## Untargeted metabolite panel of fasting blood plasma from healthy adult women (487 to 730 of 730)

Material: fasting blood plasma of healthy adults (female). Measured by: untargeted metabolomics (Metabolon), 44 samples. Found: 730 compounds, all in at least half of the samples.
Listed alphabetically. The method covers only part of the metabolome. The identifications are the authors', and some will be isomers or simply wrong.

{"Compound": "N-Acetylneuraminic acid", "Seen in": "44/44"}
{"Compound": "N-Acetylphenylalanine", "Seen in": "44/44"}
{"Compound": "N-Acetylputrescine", "Seen in": "44/44"}
{"Compound": "N-Acetylserine", "Seen in": "44/44"}
{"Compound": "N-Acetyltaurine", "Seen in": "44/44"}
{"Compound": "N-Acetylthreonine", "Seen in": "44/44"}
{"Compound": "N-Acetyltryptophan", "Seen in": "44/44"}
{"Compound": "N-Acetyltyrosine", "Seen in": "41/44"}
{"Compound": "N-Acetylvaline", "Seen in": "44/44"}
{"Compound": "N-alpha-Acetylornithine", "Seen in": "44/44"}
{"Compound": "N-delta-Acetylornithine", "Seen in": "44/44"}
{"Compound": "N-Formylmethionine", "Seen in": "44/44"}
{"Compound": "N-Formylphenylalanine", "Seen in": "44/44"}
{"Compound": "N-Linoleoylglycine", "Seen in": "22/44"}
{"Compound": "N-Methylpipecolic acid", "Seen in": "44/44"}
{"Compound": "N-Methylproline", "Seen in": "44/44"}
{"Compound": "N-Monomethylarginine", "Seen in": "44/44"}
{"Compound": "N-Oleoyltaurine", "Seen in": "44/44"}
{"Compound": "N-Palmitoylglycine", "Seen in": "44/44"}
{"Compound": "N-Stearoyltaurine", "Seen in": "23/44"}
{"Compound": "N1,N12-Diacetylspermine", "Seen in": "31/44"}
{"Compound": "N1-Methyl-2-pyridone-5-carboxamide", "Seen in": "44/44"}
{"Compound": "N1-Methyl-4-pyridone-3-carboxamide", "Seen in": "44/44"}
{"Compound": "N2,N2-Dimethylguanosine", "Seen in": "44/44"}
{"Compound": "N2,N5-Diacetylornithine", "Seen in": "44/44"}
{"Compound": "N2-Methylguanosine", "Seen in": "41/44"}
{"Compound": "N4-Acetylcytidine", "Seen in": "42/44"}
{"Compound": "N4-Acetylspermidine", "Seen in": "44/44"}
{"Compound": "N6,N6,N6-Trimethyllysine", "Seen in": "44/44"}
{"Compound": "N6-Acetyllysine", "Seen in": "44/44"}
{"Compound": "N6-Carbamoylthreonyladenosine", "Seen in": "44/44"}
{"Compound": "N6-Carboxymethyllysine", "Seen in": "44/44"}
{"Compound": "N6-Methyladenosine", "Seen in": "27/44"}
{"Compound": "N6-Succinyladenosine", "Seen in": "38/44"}
{"Compound": "Nicotinamide", "Seen in": "44/44"}
{"Compound": "Nonadecanoic acid", "Seen in": "44/44"}
{"Compound": "O-Acetylhomoserine", "Seen in": "44/44"}
{"Compound": "O-Methylcatechol sulfate", "Seen in": "44/44"}
{"Compound": "O-Sulfotyrosine", "Seen in": "44/44"}
{"Compound": "Octadecanedioic acid", "Seen in": "44/44"}
{"Compound": "Oleamide", "Seen in": "44/44"}
{"Compound": "Oleic acid or Vaccenic acid", "Seen in": "44/44"}
{"Compound": "Oleoyl ethanolamide", "Seen in": "44/44"}
{"Compound": "Oleoylcholine", "Seen in": "44/44"}
{"Compound": "Ornithine", "Seen in": "44/44"}
{"Compound": "Orotic acid", "Seen in": "44/44"}
{"Compound": "Orotidine", "Seen in": "44/44"}
{"Compound": "Oxalic acid", "Seen in": "44/44"}
{"Compound": "Oxindole", "Seen in": "33/44"}
{"Compound": "p-Cresol glucuronide (tentative)", "Seen in": "40/44"}
{"Compound": "p-Cresol sulfate", "Seen in": "44/44"}
{"Compound": "Palmitamide", "Seen in": "44/44"}
{"Compound": "Palmitic acid", "Seen in": "44/44"}
{"Compound": "Palmitoleic acid", "Seen in": "44/44"}
{"Compound": "Palmitoyl ethanolamide", "Seen in": "44/44"}
{"Compound": "Palmitoylcholine", "Seen in": "44/44"}
{"Compound": "Pantothenic acid", "Seen in": "44/44"}
{"Compound": "Paraxanthine", "Seen in": "35/44"}
{"Compound": "PC 16:0/16:0", "Seen in": "44/44"}
{"Compound": "PC 16:0/16:1 (tentative)", "Seen in": "44/44"}
{"Compound": "PC 16:0/18:0", "Seen in": "44/44"}
{"Compound": "PC 16:0/18:1", "Seen in": "44/44"}
{"Compound": "PC 16:0/18:2", "Seen in": "44/44"}
{"Compound": "PC 16:0/18:3 (tentative)", "Seen in": "44/44"}
{"Compound": "PC 16:0/20:4", "Seen in": "44/44"}
{"Compound": "PC 18:0/18:1", "Seen in": "44/44"}
{"Compound": "PC 18:0/18:2 (tentative)", "Seen in": "44/44"}
{"Compound": "PC 18:0/20:4", "Seen in": "44/44"}
{"Compound": "PC 18:1/18:2 (tentative)", "Seen in": "44/44"}
{"Compound": "PC 18:2/18:2", "Seen in": "44/44"}
{"Compound": "PC 18:2/18:3 (tentative)", "Seen in": "44/44"}
{"Compound": "PC 18:2/20:4 (tentative)", "Seen in": "44/44"}
{"Compound": "PC P-16:0/16:0 (tentative)", "Seen in": "44/44"}
{"Compound": "PC P-16:0/16:1 (tentative)", "Seen in": "44/44"}
{"Compound": "PC P-16:0/18:1 (tentative)", "Seen in": "44/44"}
{"Compound": "PC P-16:0/18:2 (tentative)", "Seen in": "44/44"}
{"Compound": "PC P-16:0/20:4 (tentative)", "Seen in": "44/44"}
{"Compound": "PE 16:0/18:1", "Seen in": "44/44"}
{"Compound": "PE 16:0/18:2", "Seen in": "44/44"}
{"Compound": "PE 16:0/20:4 (tentative)", "Seen in": "44/44"}
{"Compound": "PE 16:0_16:0 (tentative)", "Seen in": "23/44"}
{"Compound": "PE 18:0/18:1", "Seen in": "44/44"}
{"Compound": "PE 18:0/18:2 (tentative)", "Seen in": "44/44"}
{"Compound": "PE 18:0/20:4", "Seen in": "44/44"}
{"Compound": "PE 18:2_18:2 (tentative)", "Seen in": "23/44"}
{"Compound": "PE P-16:0/18:1 (tentative)", "Seen in": "44/44"}
{"Compound": "PE P-16:0/18:2 (tentative)", "Seen in": "44/44"}
{"Compound": "PE P-16:0/20:4 (tentative)", "Seen in": "44/44"}
{"Compound": "PE P-18:0/18:1", "Seen in": "44/44"}
{"Compound": "PE P-18:0/18:2 (tentative)", "Seen in": "44/44"}
{"Compound": "PE P-18:0/20:4 (tentative)", "Seen in": "44/44"}
{"Compound": "PE P-18:1/18:2 (tentative)", "Seen in": "44/44"}
{"Compound": "Pentadecanoic acid", "Seen in": "44/44"}
{"Compound": "Perfluorooctanesulfonic acid", "Seen in": "44/44"}
{"Compound": "Phenol sulfate", "Seen in": "44/44"}
{"Compound": "Phenylacetic acid", "Seen in": "28/44"}
{"Compound": "Phenylacetylcarnitine", "Seen in": "40/44"}
{"Compound": "Phenylacetylglutamic acid", "Seen in": "38/44"}
{"Compound": "Phenylacetylglutamine", "Seen in": "44/44"}
{"Compound": "Phenylalanine", "Seen in": "44/44"}
{"Compound": "Phenyllactic acid", "Seen in": "44/44"}
{"Compound": "Phenylpyruvic acid", "Seen in": "44/44"}
{"Compound": "Phosphate", "Seen in": "44/44"}
{"Compound": "Phosphocholine", "Seen in": "44/44"}
{"Compound": "Phosphoethanolamine", "Seen in": "44/44"}
{"Compound": "Phytanic acid", "Seen in": "44/44"}
{"Compound": "PI 16:0/18:1 (tentative)", "Seen in": "44/44"}
{"Compound": "PI 16:0/18:2", "Seen in": "41/44"}
{"Compound": "PI 16:0/20:4 (tentative)", "Seen in": "44/44"}
{"Compound": "PI 18:0/18:1 (tentative)", "Seen in": "44/44"}
{"Compound": "PI 18:0/18:2", "Seen in": "44/44"}
{"Compound": "PI 18:0/20:4", "Seen in": "44/44"}
{"Compound": "Picolinic acid", "Seen in": "44/44"}
{"Compound": "Pimeloylcarnitine or 3-Methyladipoylcarnitine", "Seen in": "43/44"}
{"Compound": "Pipecolic acid", "Seen in": "44/44"}
{"Compound": "Piperine", "Seen in": "44/44"}
{"Compound": "Pregnane steroid monosulfate (tentative)", "Seen in": "44/44"}
{"Compound": "Pregnanediol-3-glucuronide", "Seen in": "44/44"}
{"Compound": "Pregnanolone sulfate or Allopregnanolone sulfate", "Seen in": "29/44"}
{"Compound": "Pregnenediol disulfate (tentative)", "Seen in": "44/44"}
{"Compound": "Pregnenolone sulfate", "Seen in": "42/44"}
{"Compound": "Pristanic acid", "Seen in": "34/44"}
{"Compound": "Pro-Hyp-Pro", "Seen in": "44/44"}
{"Compound": "Proline", "Seen in": "44/44"}
{"Compound": "Prolylglycine", "Seen in": "44/44"}
{"Compound": "Propionylglycine", "Seen in": "33/44"}
{"Compound": "Propyl 4-hydroxybenzoate sulfate", "Seen in": "33/44"}
{"Compound": "PS 18:0/20:4", "Seen in": "33/44"}
{"Compound": "PS 18:0_18:1", "Seen in": "44/44"}
{"Compound": "Pseudouridine", "Seen in": "44/44"}
{"Compound": "Pyridoxal", "Seen in": "41/44"}
{"Compound": "Pyroglutamic acid", "Seen in": "44/44"}
{"Compound": "Pyroglutamine (tentative)", "Seen in": "44/44"}
{"Compound": "Pyrraline", "Seen in": "38/44"}
{"Compound": "Pyruvic acid", "Seen in": "44/44"}
{"Compound": "Quinic acid", "Seen in": "42/44"}
{"Compound": "Quinolinic acid", "Seen in": "44/44"}
{"Compound": "Retinal", "Seen in": "43/44"}
{"Compound": "Retinol", "Seen in": "44/44"}
{"Compound": "Ribitol", "Seen in": "44/44"}
{"Compound": "Ribonic acid", "Seen in": "44/44"}
{"Compound": "S-Adenosylhomocysteine", "Seen in": "39/44"}
{"Compound": "S-Allylcysteine", "Seen in": "40/44"}
{"Compound": "S-Methylcysteine", "Seen in": "44/44"}
{"Compound": "S-Methylcysteine sulfoxide", "Seen in": "44/44"}
{"Compound": "S-Methylmethionine", "Seen in": "39/44"}
{"Compound": "S-Sulfocysteine", "Seen in": "44/44"}
{"Compound": "Salicylic acid", "Seen in": "44/44"}
{"Compound": "Salicyluric acid", "Seen in": "36/44"}
{"Compound": "Sarcosine", "Seen in": "44/44"}
{"Compound": "Sebacic acid", "Seen in": "41/44"}
{"Compound": "Serine", "Seen in": "44/44"}
{"Compound": "Serotonin", "Seen in": "44/44"}
{"Compound": "SM 18:0;O2/14:0 (tentative)", "Seen in": "44/44"}
{"Compound": "SM 18:0;O2/16:0 (tentative)", "Seen in": "44/44"}
{"Compound": "SM 18:0;O2/22:0 (tentative)", "Seen in": "44/44"}
{"Compound": "SM 18:1;O2/14:0 or SM 16:1;O2/16:0 (tentative)", "Seen in": "44/44"}
{"Compound": "SM 18:1;O2/18:0", "Seen in": "44/44"}
{"Compound": "SM 18:1;O2/18:1 or SM 18:2;O2/18:0", "Seen in": "44/44"}
{"Compound": "SM 18:1;O2/22:0 (tentative)", "Seen in": "44/44"}
{"Compound": "SM 18:1;O2/22:1 or SM 18:2;O2/22:0 or SM 16:1;O2/24:1 (tentative)", "Seen in": "44/44"}
{"Compound": "SM 18:1;O2/23:0 (tentative)", "Seen in": "44/44"}
{"Compound": "SM 18:1;O2/24:0", "Seen in": "44/44"}
{"Compound": "SM 18:1;O2/24:1 or SM 18:2;O2/24:0 (tentative)", "Seen in": "44/44"}
{"Compound": "SM 18:2;O2/16:0 or SM 18:1;O2/16:1 (tentative)", "Seen in": "44/44"}
{"Compound": "SM 18:2;O2/18:1 (tentative)", "Seen in": "44/44"}
{"Compound": "SM 18:2;O2/23:1 (tentative)", "Seen in": "44/44"}
{"Compound": "SM 18:2;O2/24:2 (tentative)", "Seen in": "44/44"}
{"Compound": "SM 32:2;O2 (tentative)", "Seen in": "44/44"}
{"Compound": "SM 33:2;O2 (tentative)", "Seen in": "44/44"}
{"Compound": "SM 34:1;O2", "Seen in": "44/44"}
{"Compound": "SM 35:1;O2", "Seen in": "44/44"}
{"Compound": "SM 36:0;O2 (tentative)", "Seen in": "44/44"}
{"Compound": "SM 37:1;O2 (tentative)", "Seen in": "44/44"}
{"Compound": "SM 38:0;O2 (tentative)", "Seen in": "44/44"}
{"Compound": "SM 38:1;O2 (tentative)", "Seen in": "44/44"}
{"Compound": "SM 38:2;O2 (tentative)", "Seen in": "44/44"}
{"Compound": "SM 38:3;O2 (tentative)", "Seen in": "44/44"}
{"Compound": "SM 39:1;O2 (tentative)", "Seen in": "44/44"}
{"Compound": "SM 39:2;O2 (tentative)", "Seen in": "44/44"}
{"Compound": "SM 40:3;O2 (tentative)", "Seen in": "44/44"}
{"Compound": "SM 41:2;O2 (tentative)", "Seen in": "44/44"}
{"Compound": "SM 42:3;O2 (tentative)", "Seen in": "44/44"}
{"Compound": "SM 43:1;O2 (tentative)", "Seen in": "44/44"}
{"Compound": "Spermidine", "Seen in": "40/44"}
{"Compound": "Sphinganine", "Seen in": "44/44"}
{"Compound": "Sphinganine 1-phosphate", "Seen in": "44/44"}
{"Compound": "Sphingosine", "Seen in": "44/44"}
{"Compound": "Sphingosine 1-phosphate", "Seen in": "44/44"}
{"Compound": "Stachydrine", "Seen in": "44/44"}
{"Compound": "Stearic acid", "Seen in": "44/44"}
{"Compound": "Stearidonic acid", "Seen in": "44/44"}
{"Compound": "Stearoyl ethanolamide", "Seen in": "44/44"}
{"Compound": "Stearoylcholine (tentative)", "Seen in": "44/44"}
{"Compound": "Suberic acid", "Seen in": "32/44"}
{"Compound": "Succinic acid", "Seen in": "44/44"}
{"Compound": "Succinimide", "Seen in": "40/44"}
{"Compound": "Succinylcarnitine", "Seen in": "44/44"}
{"Compound": "Sulfate (tentative)", "Seen in": "44/44"}
{"Compound": "Tartaric acid", "Seen in": "43/44"}
{"Compound": "Tartronic acid", "Seen in": "44/44"}
{"Compound": "Taurine", "Seen in": "44/44"}
{"Compound": "Taurochenodeoxycholic acid", "Seen in": "42/44"}
{"Compound": "Taurocholenate sulfate", "Seen in": "44/44"}
{"Compound": "Taurocholic acid", "Seen in": "34/44"}
{"Compound": "Taurodeoxycholic acid", "Seen in": "40/44"}
{"Compound": "Taurolithocholic acid 3-sulfate", "Seen in": "44/44"}
{"Compound": "Tauromuricholic acid", "Seen in": "29/44"}
{"Compound": "Tetradecanedioic acid", "Seen in": "44/44"}
{"Compound": "Theobromine", "Seen in": "43/44"}
{"Compound": "Theophylline", "Seen in": "42/44"}
{"Compound": "Thioproline", "Seen in": "44/44"}
{"Compound": "Threonic acid", "Seen in": "44/44"}
{"Compound": "Threonine", "Seen in": "44/44"}
{"Compound": "Thymol sulfate", "Seen in": "44/44"}
{"Compound": "Thyroxine", "Seen in": "44/44"}
{"Compound": "Tiglylcarnitine", "Seen in": "44/44"}
{"Compound": "Tiglylglycine", "Seen in": "31/44"}
{"Compound": "trans-4-Hydroxyproline", "Seen in": "44/44"}
{"Compound": "Trigonelline", "Seen in": "44/44"}
{"Compound": "Trimethylamine N-oxide", "Seen in": "44/44"}
{"Compound": "Tryptophan", "Seen in": "44/44"}
{"Compound": "Tryptophan betaine", "Seen in": "44/44"}
{"Compound": "Tyramine O-sulfate", "Seen in": "36/44"}
{"Compound": "Tyrosine", "Seen in": "44/44"}
{"Compound": "Umbelliferone sulfate", "Seen in": "25/44"}
{"Compound": "Uracil", "Seen in": "44/44"}
{"Compound": "Urea", "Seen in": "44/44"}
{"Compound": "Uric acid", "Seen in": "44/44"}
{"Compound": "Uridine", "Seen in": "44/44"}
{"Compound": "Urobilin", "Seen in": "22/44"}
{"Compound": "Urocanic acid", "Seen in": "44/44"}
{"Compound": "Ursodeoxycholic acid", "Seen in": "38/44"}
{"Compound": "Ursodeoxycholic acid sulfate", "Seen in": "32/44"}
{"Compound": "Valeric acid", "Seen in": "25/44"}
{"Compound": "Valine", "Seen in": "44/44"}
{"Compound": "Valylglutamine", "Seen in": "26/44"}
{"Compound": "Valylglycine", "Seen in": "33/44"}
{"Compound": "Valylleucine", "Seen in": "44/44"}
{"Compound": "Vanillactic acid", "Seen in": "38/44"}
{"Compound": "Vanillylmandelic acid", "Seen in": "44/44"}
{"Compound": "Xanthine", "Seen in": "44/44"}
{"Compound": "Xanthosine", "Seen in": "22/44"}
{"Compound": "Xanthurenic acid", "Seen in": "44/44"}